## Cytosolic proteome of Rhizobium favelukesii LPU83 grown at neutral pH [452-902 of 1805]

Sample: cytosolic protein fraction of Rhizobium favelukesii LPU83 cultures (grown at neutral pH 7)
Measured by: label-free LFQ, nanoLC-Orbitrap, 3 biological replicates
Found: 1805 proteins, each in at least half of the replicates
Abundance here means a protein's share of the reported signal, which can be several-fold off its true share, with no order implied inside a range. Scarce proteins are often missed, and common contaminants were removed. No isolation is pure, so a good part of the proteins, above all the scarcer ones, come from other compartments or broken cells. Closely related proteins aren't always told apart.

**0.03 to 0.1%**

| Gene | Protein name |
| --- | --- |
| accA | Acetyl-coenzyme A carboxylase carboxyl transferase subunit alpha |
| acpP | Acyl carrier protein |
| argF | Ornithine carbamoyltransferase |
| btuE | Glutathione peroxidase |
| cobT1 | Nicotinate-nucleotide--dimethylbenzimidazole phosphoribosyltransferase |
| cscA | Beta-fructofuranosidase |
| dut | Deoxyuridine 5-triphosphate nucleotidohydrolase |
| ftsZ3 | Cell division protein FtsZ |
| gal | D-galactose 1-dehydrogenase |
| hfq | RNA-binding protein Hfq |
| hslV | ATP-dependent protease subunit HslV |
| htpG | Chaperone protein HtpG |
| iunH3 | Inosine-uridine preferring nucleoside hydrolase |
| kbl | 2-amino-3-ketobutyrate coenzyme A ligase |
| kdsA | 2-dehydro-3-deoxyphosphooctonate aldolase |
| kdsB1 | 3-deoxy-manno-octulosonate cytidylyltransferase |
| LPU83_0122 | Nucleoid-associated protein LPU83_0122 |
| LPU83_0199 | Putative aminotransferase protein |
| LPU83_0907 | DUF937 domain-containing protein |
| LPU83_0963 | 2-dehydro-3-deoxy-6-phosphogalactonate aldolase |
| LPU83_1011 | D-2-hydroxyglutarate dehydrogenase, mitochondrial |
| LPU83_1907 | Soluble pyridine nucleotide transhydrogenase |
| LPU83_2795 | Uncharacterized protein |
| LPU83_2859 | GatB/YqeY domain-containing protein |
| LPU83_3191 | Cell envelope protein |
| LPU83_3281 | Putative epoxide hydrolase protein |
| LPU83_3311 | DUF2934 domain-containing protein |
| LPU83_4118 | Bacterioferritin |
| LPU83_pLPU83b_0462 | CSD domain-containing protein |
| LPU83_pLPU83d_1086 | Methyltransferase FkbM domain-containing protein |
| LPU83_pLPU83d_1299 | ABC-type proline/glycine betaine transport system, periplasmic component |
| occT3 | Octopine-binding periplasmic protein |
| purE | N5-carboxyaminoimidazole ribonucleotide mutase |
| pyrB | Aspartate carbamoyltransferase |
| rpoD | RNA polymerase sigma factor RpoD |
| tolB1 | Vegetative incompatibility protein HET-E-1 |
| uspA | Putative conserved protein |

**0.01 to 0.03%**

| Gene | Name |
| --- | --- |
| accD | Acetyl-coenzyme A carboxylase carboxyl transferase subunit beta |
| acpS | Holo-[acyl-carrier-protein] synthase |
| actR | Acid tolerance regulatory protein ActR |
| aglK | Maltose/maltodextrin import ATP-binding protein malK |
| aidB | Acyl-CoA dehydrogenase protein |
| ald | Alanine dehydrogenase |
| amn | AMP nucleosidase |
| aniA | Putative carbon flux regulator |
| ansA | Uncharacterized protein |
| apt | Adenine phosphoribosyltransferase |
| argJ | Arginine biosynthesis bifunctional protein ArgJ |
| aroB | 3-dehydroquinate synthase |
| aroE | Shikimate dehydrogenase (NADP(+)) |
| aspB1 | Aminotransferase |
| aspB3 | Aspartate transaminase protein |
| aspB5 | aspartate transaminase |
| atpC | ATP synthase epsilon chain |
| atpH | ATP synthase subunit delta |
| bdhA | D-beta-hydroxybutyrate dehydrogenase protein |
| betC | Choline sulfatase protein |
| bioA1 | Putative aminotransferase |
| cdd | Cytidine deaminase |
| cheY3 | Putative transcriptional regulator ycf27 OmpR-like protein |
| citE | Citrate lyase subunit beta |
| clpA | ATP-dependent Clp protease ATP-binding subunit ClpA |
| coaD | Phosphopantetheine adenylyltransferase |
| cobT3 | Cobalamin biosynthesis protein |
| cscR | LacI family transcriptional regulator |
| ctrA | Cell cycle transcriptional regulator ctrA Response regulator sokA |
| cyaA | Adenylate cyclase protein |
| cycM | Cytochrome-c protein |
| CYSA | Sulfate/thiosulfate import ATP-binding protein cysA |
| cysE | Serine O-acetyltransferase |
| dapB1 | 4-hydroxy-tetrahydrodipicolinate reductase |
| dapE | Succinyl-diaminopimelate desuccinylase |
| ddl | D-alanine--D-alanine ligase |
| degQ | Serine protease |
| deoA | Thymidine phosphorylase |
| deoC | Deoxyribose-phosphate aldolase |
| deoD | Purine nucleoside phosphorylase |
| dht | Dihydropyrimidinase |
| dsb | UPF0413 protein |
| dxs1 | 1-deoxy-D-xylulose-5-phosphate synthase |
| fabF | 3-oxoacyl-[acyl-carrier-protein] synthase 2 |
| fabG9 | 3-ketoacyl-(Acyl-carrier-protein) reductase |
| fabH | 3-oxoacyl-[acyl-carrier-protein] synthase 3 |
| fdxA | Ferredoxin |
| ffh | Signal recognition particle protein |
| flgE | Flagellar hook protein FlgE |
| fmt | Methionyl-tRNA formyltransferase |
| folD | Bifunctional protein FolD |
| frcK | Pantothenate kinase |
| ftsH | ATP-dependent zinc metalloprotease FtsH |
| gabD5 | Succinate-semialdehyde dehydrogenase |
| gabDch | Succinate-semialdehyde dehydrogenase protein |
| gabT | 4-aminobutyrate aminotransferase |
| gatA1 | Glutamyl-tRNA amidotransferase subunit A protein |
| gatC | Aspartyl/glutamyl-tRNA(Asn/Gln) amidotransferase subunit C |
| Gcdh | Glutaryl-CoA dehydrogenase, mitochondrial |
| gcvH | Glycine cleavage system H protein |
| ggt | Gamma-glutamyltranspeptidase |
| glcB | Malate synthase G |
| glgA | Glycogen synthase |
| glmS3 | Glucosamine-fructose-6-phosphateaminotransferase |
| glnA1 | Glutamine synthetase |
| glnA7 | Glutamine synthetase |
| glnB | Nitrogen regulatory protein P-II |
| gloB | Hydroxyacylglutathione hydrolase |
| glpR | Glycerol-3-phosphate regulon repressor |
| gltB3 | Glutamate synthase (NADPH/NADH) large chain |
| gltD | Glutamate synthase subunit beta |
| glyQ | Glycine--tRNA ligase alpha subunit |
| gor | Glutathione reductase |
| gpmB1 | Phosphoglycerate mutase |
| gpsA | Glycerol-3-phosphate dehydrogenase |
| gpt | Xanthine phosphoribosyltransferase |
| gpuA | Agmatinase |
| gyrB | DNA gyrase subunit B |
| hemB | Delta-aminolevulinic acid dehydratase |
| hemF | Oxygen-dependent coproporphyrinogen-III oxidase |
| hisA | 1-(5-phosphoribosyl)-5-[(5-phosphoribosylamino)methylideneamino] imidazole-4-carboxamide isomerase |
| hisF | Imidazole glycerol phosphate synthase subunit HisF |
| hisH | Imidazole glycerol phosphate synthase subunit HisH |
| hisZ | ATP phosphoribosyltransferase regulatory subunit |
| hrcA | Heat-inducible transcription repressor HrcA |
| hslO | 33 kDa chaperonin |
| htrA | Uncharacterized protein |
| hutU | Urocanate hydratase |
| hutUch | Urocanate hydratase |
| ialB | Invasion protein B Invasion-associated locus protein B |
| idhA | Myo-inositol 2-dehydrogenase |
| ihfA | Integration host factor subunit alpha |
| ihfB | Integration host factor subunit beta |
| ilvA3 | Threonine dehydratase |
| ilvD | Dihydroxy-acid dehydratase |
| ilvE | Aminotransferase |
| iolD | 3D-(3,5/4)-trihydroxycyclohexane-1,2-dione hydrolase |
| iolE | Inosose dehydratase |
| ispG | 4-hydroxy-3-methylbut-2-en-1-yl diphosphate synthase (flavodoxin) |
| kdgK | 2-dehydro-3-deoxygluconokinase |
| lacZ | Glycoside hydrolase family 2 TIM barrel |
| lexA | LexA repressor |
| ligA | DNA ligase |
| lpsL | NAD-dependent epimerase/dehydratase |
| LPU83_0013 | Putative oxidoreductase protein |
| LPU83_0016 | Bifunctional 2-hydroxyhepta-2,4-diene-1,7-dioate isomerase/5-carboxymethyl-2-oxo-hex-3-ene-1, 7-dioatedecarboxylase |
| LPU83_0033 | Protein-N(Pi)-phosphohistidine-sugarphosphotransferase |
| LPU83_0072 | Putative malate dehydrogenase protein |
| LPU83_0086 | Putative SAM-dependent methyltransferase |
| LPU83_0110 | Putative cold shock protein Y4CH |
| LPU83_0119 | Putative MutT/NUDIX family NTP pyrophosphohydrolase |
| LPU83_0207 | Putative endopeptidase-related protein |
| LPU83_0252 | Putative hydroxyacid dehydrogenase protein |
| LPU83_0299 | Putative succinyl-diaminopimelate desuccinylase protein |
| LPU83_0310 | Putative hydrolase protein |
| LPU83_0322 | Putative aldo/keto reductase family oxidoreductase |
| LPU83_0341 | Putative conserved protein |
| LPU83_0383 | Putative conserved protein |
| LPU83_0399 | Ferritin Dps family protein |
| LPU83_0431 | Putative conserved protein |
| LPU83_0460 | Putative transcriptional regulator protein |
| LPU83_0485 | Putative SAM-dependent methyltransferase |
| LPU83_0493 | Putative conserved protein |
| LPU83_0496 | Sigma 54 modulation protein/ribosomal protein S30EA |
| LPU83_0515 | Putative carboxyphosphonoenolpyruvate phosphonomutase protein |
| LPU83_0568 | HTH-type transcriptional repressor purR Purine nucleotide synthesis repressor |
| LPU83_0688 | Arginine-binding periplasmic protein 2 |
| LPU83_0810 | Flagellin |
| LPU83_0942 | Pyridoxal phosphate phosphatase PLP phosphatase |
| LPU83_0953 | Inositol monophosphatase |
| LPU83_1010 | DUF1217 domain-containing protein |
| LPU83_1029 | Deacetylase |
| LPU83_1077 | Putative conserved protein |
| LPU83_1088 | 2-haloacid dehalogenase |
| LPU83_1107 | (S)-ureidoglycine aminohydrolase |
| LPU83_1146 | 27 kDa antigen Cfp30B |
| LPU83_1159 | DNA translocase ftsK |
| LPU83_1160 | DUF937 domain-containing protein |
| LPU83_1320 | Ferredoxin-NAD+ reductase |
| LPU83_1355 | Uncharacterized protein |
| LPU83_1369 | Cytokinin riboside 5-monophosphate phosphoribohydrolase |
| LPU83_1372 | 2-isopropylmalate synthase |
| LPU83_1379 | 3-oxoacyl-[acyl-carrier-protein] reductase |
| LPU83_1397 | Aldo-keto reductase family 1 member C1 homolog |
| LPU83_1403 | UPF0701 protein |
| LPU83_1407 | Peptidyl-prolyl cis-trans isomerase SurA |
| LPU83_1628 | CoA-binding protein |
| LPU83_1638 | Unspecific monooxygenase |
| LPU83_1670 | Ribonuclease J 1 |
| LPU83_1820 | Putative conserved protein |
| LPU83_1863 | IgA FC receptor |
| LPU83_1923 | Putative conserved protein |
| LPU83_1990 | Putative conserved protein |
| LPU83_2027 | FkbM family methyltransferase |
| LPU83_2074 | Dimethylglycine dehydrogenase |
| LPU83_2091 | Putative conserved protein |
| LPU83_2129 | Putative acyl carrier protein |
| LPU83_2133 | Alcohol dehydrogenase zinc-binding domain protein |
| LPU83_2143 | Putative sugar ABC transporter, substrate-binding protein |
| LPU83_2148 | Putative conserved protein |
| LPU83_2159 | Putative fumarylpyruvate hydrolase protein |
| LPU83_2172 | Activator of HSP90 ATPase 1 family protein |
| LPU83_2198 | AsnC family transcriptional regulator |
| LPU83_2211 | ABC transporter, substrate binding protein |
| LPU83_2212 | ABC transporter, substrate binding protein (Iron) |
| LPU83_2217 | Glutathione S-transferase |
| LPU83_2230 | Short chain dehydrogenase |
| LPU83_2232 | Putative conserved protein |
| LPU83_2240 | Putative conserved protein |
| LPU83_2311 | Putative hydrolase ydeN |
| LPU83_2340 | UPF0195 protein |
| LPU83_2374 | Maltose-binding periplasmic protein MMBP |
| LPU83_2403 | Putative NAD(P)H nitroreductase ydjA |
| LPU83_2409 | Peroxiredoxin |
| LPU83_2531 | Oxidoreductase |
| LPU83_2536 | Uroporphyrin-III C-methyltransferase |
| LPU83_2584 | UPF0076 protein |
| LPU83_2585 | Glycerophosphodiester phosphodiesterase 1 |
| LPU83_2587 | Putative HIT-like protein MG132 |
| LPU83_2594 | DUF3126 family protein |
| LPU83_2597 | Zinc finger CHCC-type domain-containing protein |
| LPU83_2604 | Uncharacterized protein |
| LPU83_2659 | NmrA-like domain-containing protein |
| LPU83_2685 | Stringent starvation protein B |
| LPU83_2766 | Beta-lactamase hydrolase-like protein |
| LPU83_2791 | Mannose-6-phosphate isomerase |
| LPU83_2793 | UPF0303 protein LPU83_2793 |
| LPU83_2845 | DUF427 domain-containing protein |
| LPU83_2881 | Putative RuBisCO transcriptional regulator |
| LPU83_2902 | Putative hydrolase protein |
| LPU83_2905 | Branched-chain amino acid aminotransferase |
| LPU83_2915 | Protein midA homolog, mitochondrial |
| LPU83_2916 | Laccase domain protein |
| LPU83_2923 | Secreted protein |
| LPU83_2961 | Putative glutathione S-transferase |
| LPU83_3005 | Ancillary SecYEG translocon subunit |
| LPU83_3016 | YCII-related domain-containing protein |
| LPU83_3046 | Chitooligosaccharide deacetylase |
| LPU83_3055 | Circularly permuted ATP-grasp type 2 domain-containing protein |
| LPU83_3113 | Probable phosphoketolase |
| LPU83_3209 | N-acetyltransferase domain-containing protein |
| LPU83_3210 | Flagellar export protein FliJ |
| LPU83_3220 | Cell surface glycoprotein 1 Outer layer protein B |
| LPU83_3323 | Aldo-keto reductase family 1 member C1 homolog |
| LPU83_3439 | Metallophosphoesterase |
| LPU83_3453 | Flavin dependant oxidoreductase |
| LPU83_3520 | UPF0335 protein LPU83_3520 |
| LPU83_3567 | Monophosphatase protein |
| LPU83_3569 | Alkaline phosphatase synthesis transcriptional regulatory protein phoP |
| LPU83_3607 | Cold shock protein cspA |
| LPU83_3627 | Glyoxylate/hydroxypyruvate reductase B |
| LPU83_3658 | Oxidoreductase domain-containing protein |
| LPU83_3659 | Inosose dehydratase |
| LPU83_3764 | DUF4167 domain-containing protein |
| LPU83_3769 | NADH:flavin oxidoreductase/NADH oxidase |
| LPU83_3778 | Putative oxidoreductase protein |
| LPU83_3793 | Aldo/keto reductase |
| LPU83_3930 | Putative conserved protein |
| LPU83_3937 | Putative conserved protein |
| LPU83_4007 | 2-octaprenyl-6-methoxyphenol hydroxylase |
| LPU83_4045 | Putative transcriptional regulator protein |
| LPU83_4062 | Putative CarD family transcriptional regulator |
| LPU83_pLPU83a_0037 | Methyltransferase |
| LPU83_pLPU83b_0324 | Putative replication protein A |
| LPU83_pLPU83c_0216 | Basic membrane lipoprotein |
| LPU83_pLPU83c_0378 | Uncharacterized protein |
| LPU83_pLPU83c_0443 | Cystine-binding periplasmic protein CBP |
| LPU83_pLPU83c_0728 | Dodecin flavoprotein |
| LPU83_pLPU83d_0053 | Pyruvate/2-oxoglutarate dehydrogenase complex, dihydrolipoamide dehydrogenase component |
| LPU83_pLPU83d_0070 | Sugar ABC transporter substrate-binding protein |
| LPU83_pLPU83d_0092 | RNA binding protein |
| LPU83_pLPU83d_0098 | DUF2934 domain-containing protein |
| LPU83_pLPU83d_0120 | Metal-dependent hydrolase, beta-lactamase superfamily I |
| LPU83_pLPU83d_0125 | S-adenosyl-L-methionine methyltransferase |
| LPU83_pLPU83d_0127 | Nucleotide sugar dehydrogenase |
| LPU83_pLPU83d_0300 | UPF0065 protein |
| LPU83_pLPU83d_0303 | Uncharacterized protein |
| LPU83_pLPU83d_0399 | Short-chain dehydrogenase/reductase SDR |
| LPU83_pLPU83d_0403 | Sugar ABC transporter |
| LPU83_pLPU83d_0756 | ABC-type sugar transport system, periplasmic component |
| LPU83_pLPU83d_0765 | ABC transporter substrate-binding protein |
| LPU83_pLPU83d_0809 | Alpha/beta hydrolase fold-3 domain protein |
| LPU83_pLPU83d_1043 | Glycosyltransferase |
| LPU83_pLPU83d_1089 | Glycosyl transferase family 1 domain-containing protein |
| LPU83_pLPU83d_1387 | DNA-binding domain-containing protein, AraC-type |
| LPU83_pLPU83d_1388 | STAS domain-containing protein |
| LPU83_pLPU83d_1418 | ABC-type sugar transport system, periplasmic component |
| LPU83_pLPU83d_1516 | Extracellular solute-binding protein family 5 |
| LPU83_pLPU83d_1543 | 2-keto-4-pentenoate hydratase |
| LPU83_pLPU83d_1560 | Amidase, Asp-tRNAAsn/Glu-tRNAGln amidotransferase A subunit |
| LPU83_pLPU83d_1562 | 2,4-dihydroxyhept-2-ene-1,7-dioic acid aldolase |
| LPU83_pLPU83d_1596 | Periplasmic component of amino acid ABC-type transporter/signal transduction system |
| LPU83_pLPU83d_1724 | IclR family transcriptional regulator |
| LPU83_pLPU83d_1837 | ABC-type sugar transport system, periplasmic component |
| LPU83_pLPU83d_1908 | Putative transcriptional regulator |
| lpxA | Acyl-[acyl-carrier-protein]--UDP-N-acetylglucosamine O-acyltransferase |
| lpxD | UDP-3-O-acylglucosamine N-acyltransferase |
| ltaE | L-threonine aldolase |
| luxA | Oxidoreductase protein |
| lysA | Diaminopimelate decarboxylase |
| maf1 | Maf-like protein LPU83_0002 |
| malE | Putative binding protein BruAb2_0484 |
| metF | Methylenetetrahydrofolate reductase |
| mgsA | Methylglyoxal synthase |
| minD | Site-determining protein |
| mocA | Aldo/keto reductase |
| modA | Molybdate-binding periplasmic protein |
| moxR | MoxR-like ATPase |
| mrp | Iron-sulfur cluster carrier protein |
| msrB1 | Peptide methionine sulfoxide reductase MsrB |
| murD | UDP-N-acetylmuramoylalanine--D-glutamate ligase |
| murE | UDP-N-acetylmuramoyl-L-alanyl-D-glutamate--2,6-diaminopimelate ligase |
| murF | UDP-N-acetylmuramoyl-tripeptide--D-alanyl-D-alanine ligase |
| nadA | Quinolinate synthase A |
| nadE | NAD synthetase |
| nifS | Cysteine desulfurase |
| nnrE | ADP-dependent (S)-NAD(P)H-hydrate dehydratase |
| ntrX | Two-component system, NtrC family, nitrogen regulation response regulator NtrX |
| nuoC | NADH-quinone oxidoreductase subunit C |
| nuoG | NADH-quinone oxidoreductase |
| ohr1 | Organic hydroperoxide resistance protein-like |
| omp5 | Outer membrane lipoprotein omp19 homolog |
| OXP1 | 5-oxoprolinase |
| parB | Putative chromosome-partitioning protein parB |
| pccA | Propionyl-CoA carboxylase alpha chain |
| pcm5 | L-isoaspartate(D-aspartate) O-methyltransferase |
| pdxA1 | 4-hydroxythreonine-4-phosphate dehydrogenase |
| pdxH | Pyridoxine/pyridoxamine 5-phosphate oxidase |
| pdxJ | Pyridoxine 5-phosphate synthase |
| pfs | 5-methylthioadenosine/S-adenosylhomocysteinenucleosidase |
| pheB | Metapyrocatechase MPC |
| phhB | Putative pterin-4-alpha-carbinolamine dehydratase |
| phoH | Phosphate starvation inducible protein |
| phoU | Phosphate-specific transport system accessory protein PhoU |
| polA | DNA polymerase I |
| ppk | Polyphosphate kinase |
| ppnK | Inorganic polyphosphate/ATP-NAD kinase |
| prfA | Peptide chain release factor 1 |
| prfB | Peptide chain release factor 2 |
| proA | Gamma-glutamyl phosphate reductase |
| ptsP3 | Enzyme I of the phosphotransferase system |
| ptxR | LysR family transcriptional regulator |
| pucM | 5-hydroxyisourate hydrolase |
| purC1 | Phosphoribosylaminoimidazole-succinocarboxamide synthase |
| purD | Phosphoribosylamine--glycine ligase |
| purQ | Phosphoribosylformylglycinamidine synthase subunit PurQ |
| pyrC1 | Dihydroorotase |
| pyrE | Orotate phosphoribosyltransferase |
| pyrF | Orotidine 5-phosphate decarboxylase |
| pyrG | CTP synthase |
| qor1 | NAD(P)H quinone oxidoreductase, PIG3 family |
| qor5 | Quinone oxidoreductase protein |
| rdgB | Non-canonical purine NTP pyrophosphatase |
| recA | Protein RecA |
| recJ | Single-stranded-DNA-specific exonuclease |
| repA3 | Putative replication protein A |
| rfbF | Putative glucose-1-phosphate cytidylyltransferase protein |
| rhlE1 | DEAD-box ATP-dependent RNA helicase 30 |
| ribD | Riboflavin biosynthesis protein RibD |
| ribE | Riboflavin synthase alpha chain |
| ribH | 6,7-dimethyl-8-ribityllumazine synthase |
| rLmB | RNA methyltransferase, TrmH family |
| rluB1 | Pseudouridine synthase |
| rluC | Pseudouridine synthase |
| rnr | Ribonuclease R |
| ropA1 | Outer membrane protein IIIA OMPIIIA |
| rph | Ribonuclease PH |
| rplU | 50S ribosomal protein L21 |
| rpmG | 50S ribosomal protein L33 |
| rpsU5 | 30S ribosomal protein S21 |
| spoU | rRNA methylase |
| ssdH | Aldehyde dehydrogenase domain-containing protein |
| sufD | UPF0051 protein |
| tacA | Nitrogen regulation protein NR(I) |
| tdh | L-threonine 3-dehydrogenase |
| tesB | Acyl-CoA thioesterase II |
| thiE1 | Thiamine-phosphate pyrophosphorylase |
| thrA | Homoserine dehydrogenase |
| thrB | Homoserine kinase |
| trmD | tRNA (guanine-N(1)-)-methyltransferase |
| trpC | Indole-3-glycerol phosphate synthase |
| trxB | Thioredoxin reductase |
| Ttn | Titin |
| tyrB | Aminotransferase |
| tyrC | Cyclohexadienyl dehydrogenase |
| ubiF | 2-octaprenyl-3-methyl-6-methoxy-1,4-benzoquinol hydroxylase protein |
| ubiG1 | Ubiquinone biosynthesis O-methyltransferase |
| ugdH | UDPglucose 6-dehydrogenase |
| ureC | Urease subunit alpha |
| ureE | Urease accessory protein UreE |
| uxaC | Uronate isomerase |
| uxuA | Mannonate dehydratase |
| uxuB | D-mannonate oxidoreductase protein |
| xylB | Xylulokinase |
| ychF | Ribosome-binding ATPase YchF |
| ygbF | Kinesin light chain 4 KLC 4 |
| yuxG | Putative oxidoreductase yuxG |
| zwf3 | Glucose-6-phosphate 1-dehydrogenase |

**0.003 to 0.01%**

| Gene | Name |
| --- | --- |
| acs | Acetyl-coenzyme A synthetase |
| addB | Double-strand break repair protein AddB |
| creA | Protein creA |
| deoB | Phosphopentomutase |
| exoV | Putative ExoV-like protein |
| expG | Exopolysaccharide II synthesis transcriptional activator expG |
| fbcF | Ubiquinol-cytochrome c reductase iron-sulfur subunit |
| gmk | Guanylate kinase |
| hemE | Uroporphyrinogen decarboxylase |
| iunH1 | Inosine-uridine preferring nucleoside hydrolase |
| lepA | Elongation factor 4 |
| LPU83_0201 | Putative peptidase protein |
| LPU83_0366 | Putative conserved protein |
| LPU83_0438 | Enoyl-CoA hydratase |
| LPU83_1027 | Pirin-like protein |
| LPU83_1206 | UPF0061 protein LPU83_1206 |
| LPU83_1942 | Putative conserved protein |
| LPU83_2050 | Short-chain dehydrogenase/reductase SDR |
| LPU83_2294 | Inositol monophosphatase |
| LPU83_2592 | Phasin domain-containing protein |
| LPU83_2596 | Alpha/beta hydrolase fold |
| LPU83_2663 | Lipoprotein |
| LPU83_2852 | Glutathione-dependent formaldehyde-activating GFA |
| LPU83_3045 | 2-oxo-4-hydroxy-4-carboxy-5-ureidoimidazoline decarboxylase |
| LPU83_3465 | Cell division protein ZapA |
| LPU83_3622 | Putative glutamine amidotransferase |
| LPU83_3643 | N-acetyltransferase domain-containing protein |
| LPU83_3703 | Transcriptional regulator protein |
| LPU83_3729 | Gluconolactonase |
| LPU83_3792 | Acetyl-CoA synthetase |
| LPU83_3873 | Putative conserved protein |
| LPU83_3896 | Putative oxidoreductase protein |
| LPU83_3929 | Putative conserved protein |
| LPU83_pLPU83b_0177 | Transcriptional regulator |
| LPU83_pLPU83b_0274 | Acyl-homoserine-lactone synthase |
| LPU83_pLPU83c_0179 | Aldehyde dehydrogenase |
| LPU83_pLPU83c_0255 | Alpha-L-fucosidase |
| LPU83_pLPU83c_0349 | Periplasmic protein |
| LPU83_pLPU83c_0775 | Isopenicillin-N N-acyltransferase |
| LPU83_pLPU83d_0130 | ABC-type dipeptide transport system, periplasmic component |
| LPU83_pLPU83d_0190 | Plasmid partitioning protein RepB |
| LPU83_pLPU83d_0376 | Periplasmic binding protein/LacI transcriptional regulator |
| LPU83_pLPU83d_1385 | Lactoylglutathione lyase-like lyase |
| LPU83_pLPU83d_1441 | Beta-xylanase |
| moeA | Molybdopterin biosynthesis protein moeA |
| nagA | N-acetylglucosamine-6-phosphate deacetylase |
| ndvB | Cyclic beta-1,2-glucan synthetase |
| nusB | N utilization substance protein B homolog |
| pccB | Propionyl-CoA carboxylase beta chain |
| phnM1 | Phosphonate metabolism protein |
| ribF | Riboflavin biosynthesis protein |
| rnd1 | RNAse D protein |
| rpmC | 50S ribosomal protein L29 |
| rpoH1 | RNA polymerase sigma factor RpoH |
| thuB | Inositol 2-dehydrogenase/D-chiro-inositol 3-dehydrogenase |
| ybgC | Acyl-CoA thioester hydrolase ybgC |